# Synaptic membrane proteome of the male mouse cerebellum (rows 1–335 of 3016)

Synaptic junction membranes were enriched from the cerebellum of 6-week-old male C57BL/6J mice. The tissue was homogenised, then hypotonically lysed and centrifuged, and the membranes were collected from a sucrose step gradient. Each sample pooled material from several animals. Proteins were quantified by label-free data-independent mass spectrometry, with the three most intense peptides used to estimate molar amounts.

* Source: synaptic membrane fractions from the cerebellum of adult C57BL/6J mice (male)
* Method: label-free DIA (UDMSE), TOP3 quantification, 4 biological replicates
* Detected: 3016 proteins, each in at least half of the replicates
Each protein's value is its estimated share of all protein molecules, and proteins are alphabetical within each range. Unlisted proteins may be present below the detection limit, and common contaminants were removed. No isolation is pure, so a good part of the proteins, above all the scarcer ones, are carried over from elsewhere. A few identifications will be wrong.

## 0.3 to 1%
Gene name	Name
Atp1a1	Sodium/potassium-transporting ATPase subunit alpha-1
Atp1a2	Sodium/potassium-transporting ATPase subunit alpha-2
Atp1a3	Sodium/potassium-transporting ATPase subunit alpha-3
Atp1b1	Sodium/potassium-transporting ATPase subunit beta-1
Atp5f1a	ATP synthase F(1) complex subunit alpha, mitochondrial
Atp5f1b	ATP synthase F(1) complex catalytic subunit beta, mitochondrial
Gnao1	Guanine nucleotide-binding protein G(o) subunit alpha
Mbp	Myelin basic protein
Mdh2	Malate dehydrogenase, mitochondrial
Plp1	Myelin proteolipid protein
Stxbp1	Syntaxin-binding protein 1

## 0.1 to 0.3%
Gene	Description
Abat	4-aminobutyrate aminotransferase, mitochondrial
Acat1	Acetyl-CoA acetyltransferase, mitochondrial
Aco2	Aconitate hydratase, mitochondrial
Acsbg1	Long-chain-fatty-acid--CoA ligase ACSBG1
Actb	Actin, cytoplasmic 1
Actg1	Actin, cytoplasmic 2
Ahcyl1	S-adenosylhomocysteine hydrolase-like protein 1
Alb	Albumin
Aldoa	Fructose-bisphosphate aldolase A
Aldoc	Fructose-bisphosphate aldolase C
Ank2	Ankyrin-2
Ap2a2	AP-2 complex subunit alpha-2
Aqp4	Aquaporin-4
Arhgef33	Rho guanine nucleotide exchange factor 33
Atp1b2	Sodium/potassium-transporting ATPase subunit beta-2
Atp2a2	Sarcoplasmic/endoplasmic reticulum calcium ATPase 2
Atp2a3	Sarcoplasmic/endoplasmic reticulum calcium ATPase 3
Atp2b1	Plasma membrane calcium-transporting ATPase 1
Atp2b2	Plasma membrane calcium-transporting ATPase 2
Atp5f1c	ATP synthase F(1) complex subunit gamma, mitochondrial
Atp5f1d	ATP synthase F(1) complex subunit delta, mitochondrial
Atp5mg	ATP synthase F(0) complex subunit g, mitochondrial
Atp5pb	ATP synthase peripheral stalk subunit b, mitochondrial
Atp5pd	ATP synthase peripheral stalk subunit d, mitochondrial
Atp5po	ATP synthase peripheral stalk subunit OSCP, mitochondrial
Atp6v0a1	V-type proton ATPase 116 kDa subunit a 1
Atp6v0d1	V-type proton ATPase subunit d 1
Atp6v1a	V-type proton ATPase catalytic subunit A
Atp6v1b2	V-type proton ATPase subunit B, brain isoform
Atp6v1d	V-type proton ATPase subunit D
Atp6v1e1	V-type proton ATPase subunit E 1
Atp6v1h	V-type proton ATPase subunit H
Basp1	Brain acid soluble protein 1
Bsg	Basigin
Ca8	Carbonic anhydrase-related protein
Cadm3	Cell adhesion molecule 3
Calb1	Calbindin
Calb2	Calretinin
Calm1	Calmodulin-1
Calr	Calreticulin
Camk2b	Calcium/calmodulin-dependent protein kinase type II subunit beta
Camk2d	Calcium/calmodulin-dependent protein kinase type II subunit delta
Canx	Calnexin
Cend1	Cell cycle exit and neuronal differentiation protein 1
Cenpe	Centromere-associated protein E
Cep85	Centrosomal protein of 85 kDa
Cfl1	Cofilin-1
Chd7	Chromodomain-helicase-DNA-binding protein 7
Ckb	Creatine kinase B-type
Ckmt1	Creatine kinase U-type, mitochondrial
Cltc	Clathrin heavy chain 1
Cnp	2',3'-cyclic-nucleotide 3'-phosphodiesterase
Cntn1	Contactin-1
Cox4i1	Cytochrome c oxidase subunit 4 isoform 1, mitochondrial
Cox5a	Cytochrome c oxidase subunit 5A, mitochondrial
Cox5b	Cytochrome c oxidase subunit 5B, mitochondrial
Cox6c	Cytochrome c oxidase subunit 6C
Crmp1	Dihydropyrimidinase-related protein 1
Cs	Citrate synthase, mitochondrial
Cttn	Src substrate cortactin
Cyc1	Cytochrome c1, heme protein, mitochondrial
Cycs	Cytochrome c, somatic
Dlat	Dihydrolipoyllysine-residue acetyltransferase component of pyruvate dehydrogenase complex, mitochondrial
Dld	Dihydrolipoyl dehydrogenase, mitochondrial
Dlst	Dihydrolipoyllysine-residue succinyltransferase component of 2-oxoglutarate dehydrogenase complex, mitochondrial
Dnm1	Dynamin-1
Dpp6	A-type potassium channel modulatory protein DPP6
Dpysl2	Dihydropyrimidinase-related protein 2
Dpysl4	Dihydropyrimidinase-related protein 4
Dpysl5	Dihydropyrimidinase-related protein 5
Eef1a1	Elongation factor 1-alpha 1
Eno1	Alpha-enolase
Eno2	Gamma-enolase
Epb41l3	Band 4.1-like protein 3
Fh	Fumarate hydratase, mitochondrial
Fsip2	Fibrous sheath-interacting protein 2
Gap43	Neuromodulin
Gapdh	Glyceraldehyde-3-phosphate dehydrogenase
Gdi1	Rab GDP dissociation inhibitor alpha
Gfap	Glial fibrillary acidic protein
Gja1	Gap junction alpha-1 protein
Glud1	Glutamate dehydrogenase 1, mitochondrial
Glul	Glutamine synthetase
Gnai2	Guanine nucleotide-binding protein G(i) subunit alpha-2
Gnaq	Guanine nucleotide-binding protein G(q) subunit alpha
Gnb1	Guanine nucleotide-binding protein G(I)/G(S)/G(T) subunit beta-1
Gnb2	Guanine nucleotide-binding protein G(I)/G(S)/G(T) subunit beta-2
Got2	Aspartate aminotransferase, mitochondrial
Gpd2	Glycerol-3-phosphate dehydrogenase, mitochondrial
Gpm6a	Neuronal membrane glycoprotein M6-a
Grid2	Glutamate receptor ionotropic, delta-2
H1-0	Histone H1.0
H1-5	Histone H1.5
H2ax	Histone H2AX
H2bu2	H2B.U histone 2
H3c2	Histone H3.2
Hba	Hemoglobin subunit alpha
Hbb-b1	Hemoglobin subunit beta-1
Hepacam	Hepatic and glial cell adhesion molecule
Herc2	E3 ubiquitin-protein ligase HERC2
Hk1	Hexokinase-1
Hnrnpu	Heterogeneous nuclear ribonucleoprotein U
Homer3	Homer protein homolog 3
Hsp90aa1	Heat shock protein HSP 90-alpha
Hsp90ab1	Heat shock protein HSP 90-beta
Hspa5	Endoplasmic reticulum chaperone BiP
Hspa8	Heat shock cognate 71 kDa protein
Hspa9	Stress-70 protein, mitochondrial
Hspd1	60 kDa heat shock protein, mitochondrial
Idh3a	Isocitrate dehydrogenase [NAD] subunit alpha, mitochondrial
Idh3g	Isocitrate dehydrogenase [NAD] subunit gamma 1, mitochondrial
Igsf8	Immunoglobulin superfamily member 8
Immt	MICOS complex subunit Mic60
Ina	Alpha-internexin
Itpr1	Inositol 1,4,5-trisphosphate-gated calcium channel ITPR1
Lama2	Laminin subunit alpha-2
Ldhb	L-lactate dehydrogenase B chain
Lmnb1	Lamin-B1
Lsamp	Limbic system-associated membrane protein
Mapt	Microtubule-associated protein tau
Mdh1	Malate dehydrogenase, cytoplasmic
Mtch2	Mitochondrial carrier homolog 2
Mtco2	Cytochrome c oxidase subunit 2
Myh10	Myosin-10
Napb	Beta-soluble NSF attachment protein
Ncam1	Neural cell adhesion molecule 1
Ncor2	Nuclear receptor corepressor 2
Ndrg2	Protein NDRG2
Ndufa4	Cytochrome c oxidase subunit NDUFA4
Ndufa7	NADH dehydrogenase [ubiquinone] 1 alpha subcomplex subunit 7
Ndufa9	NADH dehydrogenase [ubiquinone] 1 alpha subcomplex subunit 9, mitochondrial
Ndufb4	NADH dehydrogenase [ubiquinone] 1 beta subcomplex subunit 4
Ndufb8	NADH dehydrogenase [ubiquinone] 1 beta subcomplex subunit 8, mitochondrial
Ndufs1	NADH-ubiquinone oxidoreductase 75 kDa subunit, mitochondrial
Ndufs2	NADH dehydrogenase [ubiquinone] iron-sulfur protein 2, mitochondrial
Ndufs3	NADH dehydrogenase [ubiquinone] iron-sulfur protein 3, mitochondrial
Ndufs8	NADH dehydrogenase [ubiquinone] iron-sulfur protein 8, mitochondrial
Ndufv1	NADH dehydrogenase [ubiquinone] flavoprotein 1, mitochondrial
Ndufv2	NADH dehydrogenase [ubiquinone] flavoprotein 2, mitochondrial
Nefh	Neurofilament heavy polypeptide
Nefl	Neurofilament light polypeptide
Nefm	Neurofilament medium polypeptide
Negr1	Neuronal growth regulator 1
Nfasc	Neurofascin
Nptn	Neuroplastin
Nsf	Vesicle-fusing ATPase
Ntm	Neurotrimin
Ogdh	2-oxoglutarate dehydrogenase complex component E1
Oxct1	Succinyl-CoA:3-ketoacid coenzyme A transferase 1, mitochondrial
Pacsin1	Protein kinase C and casein kinase substrate in neurons protein 1
Pdha1	Pyruvate dehydrogenase E1 component subunit alpha, somatic form, mitochondrial
Pdhb	Pyruvate dehydrogenase E1 component subunit beta, mitochondrial
Pdia3	Protein disulfide-isomerase A3
Pebp1	Phosphatidylethanolamine-binding protein 1
Pfkm	ATP-dependent 6-phosphofructokinase, muscle type
Pgam1	Phosphoglycerate mutase 1
Pgk1	Phosphoglycerate kinase 1
Phb2	Prohibitin-2
Pi4ka	Phosphatidylinositol 4-kinase alpha
Pkm	Pyruvate kinase PKM
Ppia	Peptidyl-prolyl cis-trans isomerase A
Prdx2	Peroxiredoxin-2
Prdx5	Peroxiredoxin-5, mitochondrial
Prkcg	Protein kinase C gamma type
Prrt2	Proline-rich transmembrane protein 2
Pvalb	Parvalbumin alpha
Rab10	Ras-related protein Rab-10
Rab12	Ras-related protein Rab-12
Rab3a	Ras-related protein Rab-3A
Rab7a	Ras-related protein Rab-7a
Rac1	Ras-related C3 botulinum toxin substrate 1
Rims2	Regulating synaptic membrane exocytosis protein 2
Rph3a	Rabphilin-3A
Rtn1	Reticulon-1
Sdha	Succinate dehydrogenase [ubiquinone] flavoprotein subunit, mitochondrial
Septin3	Neuronal-specific septin-3
Septin5	Septin-5
Septin7	Septin-7
Septin8	Septin-8
Sfxn3	Sideroflexin-3
Sh3gl2	Endophilin-A1
Sirpa	Tyrosine-protein phosphatase non-receptor type substrate 1
Sirt2	NAD-dependent protein deacetylase sirtuin-2
Slc12a5	Solute carrier family 12 member 5
Slc17a7	Vesicular glutamate transporter 1
Slc1a2	Excitatory amino acid transporter 2
Slc1a3	Excitatory amino acid transporter 1
Slc1a6	Excitatory amino acid transporter 4
Slc25a12	Electrogenic aspartate/glutamate antiporter SLC25A12, mitochondrial
Slc25a22	Mitochondrial glutamate carrier 1
Slc25a3	Solute carrier family 25 member 3
Slc25a4	ADP/ATP translocase 1
Slc25a5	ADP/ATP translocase 2
Slc3a2	Amino acid transporter heavy chain SLC3A2
Slc4a4	Electrogenic sodium bicarbonate cotransporter 1
Smpd3	Sphingomyelin phosphodiesterase 3
Snap25	Synaptosomal-associated protein 25
Sptan1	Spectrin alpha chain, non-erythrocytic 1
Sptbn1	Spectrin beta chain, non-erythrocytic 1
Stx1b	Syntaxin-1B
Sucla2	Succinate--CoA ligase [ADP-forming] subunit beta, mitochondrial
Suclg1	Succinate--CoA ligase [ADP/GDP-forming] subunit alpha, mitochondrial
Sv2a	Synaptic vesicle glycoprotein 2A
Syn1	Synapsin-1
Syn2	Synapsin-2
Syne1	Nesprin-1
Syngr1	Synaptogyrin-1
Syt1	Synaptotagmin-1
Syt2	Synaptotagmin-2
Thy1	Thy-1 membrane glycoprotein
Tkt	Transketolase
Tnr	Tenascin-R
Tomm70	Mitochondrial import receptor subunit TOM70
Tpi1	Triosephosphate isomerase
Tuba1a	Tubulin alpha-1A chain
Tuba4a	Tubulin alpha-4A chain
Tubb2b	Tubulin beta-2B chain
Tubb4a	Tubulin beta-4A chain
Tubb4b	Tubulin beta-4B chain
Tubgcp2	Gamma-tubulin complex component 2
Tufm	Elongation factor Tu, mitochondrial
Uqcrc1	Cytochrome b-c1 complex subunit 1, mitochondrial
Uqcrc2	Cytochrome b-c1 complex subunit 2, mitochondrial
Uqcrfs1	Cytochrome b-c1 complex subunit Rieske, mitochondrial
Uqcrh	Cytochrome b-c1 complex subunit 6, mitochondrial
Vcp	Transitional endoplasmic reticulum ATPase
Vdac1	Non-selective voltage-gated ion channel VDAC1
Vdac2	Non-selective voltage-gated ion channel VDAC2
Vdac3	Non-selective voltage-gated ion channel VDAC3
Vim	Vimentin
Vsnl1	Visinin-like protein 1
Ywhae	14-3-3 protein epsilon
Ywhag	14-3-3 protein gamma
Ywhah	14-3-3 protein eta
Ywhaq	14-3-3 protein theta
Ywhaz	14-3-3 protein zeta/delta

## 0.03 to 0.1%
Gene name	Description
Actr3	Actin-related protein 3
Add1	Alpha-adducin
Akap9	A-kinase anchor protein 9
Ank1	Ankyrin-1
Ap2m1	AP-2 complex subunit mu
Arvcf	Splicing regulator ARVCF
Atad1	Outer mitochondrial transmembrane helix translocase
Atp5f1e	ATP synthase F(1) complex subunit epsilon, mitochondrial
Atp6v1c1	V-type proton ATPase subunit C 1
Baiap2	BAR/IMD domain-containing adapter protein 2
Bsn	Protein bassoon
Camsap2	Calmodulin-regulated spectrin-associated protein 2
Cct2	T-complex protein 1 subunit beta
Cct6a	T-complex protein 1 subunit zeta
Cftr	Cystic fibrosis transmembrane conductance regulator
Cisd1	CDGSH iron-sulfur domain-containing protein 1
Crocc	Rootletin
Csrp1	Cysteine and glycine-rich protein 1
Ctnna2	Catenin alpha-2
Dnm1l	Dynamin-1-like protein
Dst	Dystonin
Dync1h1	Cytoplasmic dynein 1 heavy chain 1
Dynll2	Dynein light chain 2, cytoplasmic
Eef1a2	Elongation factor 1-alpha 2
Eef2	Elongation factor 2
Erc1	ELKS/Rab6-interacting/CAST family member 1
Etfa	Electron transfer flavoprotein subunit alpha, mitochondrial
Etfb	Electron transfer flavoprotein subunit beta
Gatd3	Glutamine amidotransferase-like class 1 domain-containing protein 3, mitochondrial
Gls	Glutaminase kidney isoform, mitochondrial
Gng2	Guanine nucleotide-binding protein G(I)/G(S)/G(O) subunit gamma-2
Gpr37l1	G-protein coupled receptor 37-like 1
H1-1	Histone H1.1
H1-3	Histone H1.3
Hadha	Trifunctional enzyme subunit alpha, mitochondrial
Hnrnpk	Heterogeneous nuclear ribonucleoprotein K
Hsp90b1	Endoplasmin
Kalrn	Kalirin
Kctd12	BTB/POZ domain-containing protein KCTD12
Lasp1	LIM and SH3 domain protein 1
Letm1	Mitochondrial proton/calcium exchanger protein
Macf1	Microtubule-actin cross-linking factor 1, isoforms 1/2/3/4
Mag	Myelin-associated glycoprotein
Maoa	Amine oxidase [flavin-containing] A
Map1a	Microtubule-associated protein 1A
Map1b	Microtubule-associated protein 1B
Map6	Microtubule-associated protein 6
Mapre2	Microtubule-associated protein RP/EB family member 2
Marcks	Myristoylated alanine-rich C-kinase substrate
Mff	Mitochondrial fission factor
Mlc1	Membrane protein MLC1
Mtnd4	NADH-ubiquinone oxidoreductase chain 4
Mycbp2	E3 ubiquitin-protein ligase MYCBP2
Myo5a	Unconventional myosin-Va
Ndufb11	NADH dehydrogenase [ubiquinone] 1 beta subcomplex subunit 11, mitochondrial
Ndufc2	NADH dehydrogenase [ubiquinone] 1 subunit C2
Opa1	Dynamin-like GTPase OPA1, mitochondrial
Phb1	Prohibitin 1
Plec	Plectin
Ppp2r1a	Serine/threonine-protein phosphatase 2A 65 kDa regulatory subunit A alpha isoform
Ppp2r2a	Serine/threonine-protein phosphatase 2A 55 kDa regulatory subunit B alpha isoform
Ppp3ca	Protein phosphatase 3 catalytic subunit alpha
Rab14	Ras-related protein Rab-14
Rab1a	Ras-related protein Rab-1A
Rab2a	Ras-related protein Rab-2A
Rhoa	Transforming protein RhoA
Rps27a	Ubiquitin-ribosomal protein eS31 fusion protein
Rtn4	Reticulon-4
Septin11	Septin-11
Slc25a11	Mitochondrial 2-oxoglutarate/malate carrier protein
Slc4a10	Sodium-driven chloride bicarbonate exchanger
Slc8a2	Sodium/calcium exchanger 2
Snap91	Clathrin coat assembly protein AP180
Sod1	Superoxide dismutase [Cu-Zn]
Srcin1	SRC kinase signaling inhibitor 1
Stxbp5l	Syntaxin-binding protein 5-like
Tasor2	Protein TASOR 2
Tenm4	Teneurin-4
Tomm20	Mitochondrial import receptor subunit TOM20 homolog
Trim9	E3 ubiquitin-protein ligase TRIM9
Tubb2a	Tubulin beta-2A chain
Tubb3	Tubulin beta-3 chain
Tubb5	Tubulin beta-5 chain
Uba1	Ubiquitin-like modifier-activating enzyme 1
Vapa	Vesicle-associated membrane protein-associated protein A
Xirp2	Xin actin-binding repeat-containing protein 2
Ywhab	14-3-3 protein beta/alpha
Zfhx4	Zinc finger homeobox protein 4

Na+/K+-ATPase subunits, mitochondrial ATP synthase and the release regulator Stxbp1 rank near the top, which is typical of a crude synaptic membrane preparation. The myelin proteolipid protein Plp1 ranks first, above every synaptic protein, and Mbp and Cnp are also prominent, so the fraction carries substantial co-sedimenting myelin. The Purkinje-cell proteins Itpr1 and aldolase C are among the most abundant.